Rattus norvegicus Sfn, Stratifin [G3V9A3]

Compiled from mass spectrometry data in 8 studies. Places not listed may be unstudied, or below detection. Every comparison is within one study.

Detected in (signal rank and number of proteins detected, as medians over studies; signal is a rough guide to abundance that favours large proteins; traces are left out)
periodontal ligament [#220 of 600 (1 study)]
urine [#570 of 1900 (1 study)]
colon [#610 of 1800 (1 study)]
ovary [#1200 of 2400 (1 study)]
thymus [#1700 of 3800 (1 study)]
heart primordium [#3800 of 7200 (1 study)]
spinal cord [#4000 of 7100 (1 study)]

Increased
lung tissue of rats; 3 h after oleic acid vs before treatment: 2.2x (n=3)
lung tissue of rats; 6 h after oleic acid vs before treatment: 4.3x (n=3)
lung tissue of rats; 24 h after oleic acid vs before treatment: 5.6x (n=3)